**Danio rerio rps6ka6 Ribosomal protein S6 kinase alpha-6 [Q6PFQ0]**

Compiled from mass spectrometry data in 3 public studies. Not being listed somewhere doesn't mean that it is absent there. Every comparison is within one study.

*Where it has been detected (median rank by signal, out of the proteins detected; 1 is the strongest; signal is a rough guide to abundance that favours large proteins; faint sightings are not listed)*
- retina | rank 480 of 1300 (1 study)
- brain | rank 430 of 800 (1 study)
- larval trunk | rank 4000 of 6800 (1 study)